Solanum lycopersicum LOC101261596 (Polyadenylate-binding protein)

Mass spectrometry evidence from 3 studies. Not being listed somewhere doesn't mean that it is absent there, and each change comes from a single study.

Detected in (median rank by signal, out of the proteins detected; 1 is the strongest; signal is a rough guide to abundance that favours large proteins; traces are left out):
stamen — #100 of 2100 (1 study)
leaf — #1200 of 2100 (1 study)

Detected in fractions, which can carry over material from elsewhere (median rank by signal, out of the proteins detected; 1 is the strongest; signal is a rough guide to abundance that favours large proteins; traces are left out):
phloem exudate — #540 of 1900 (1 study)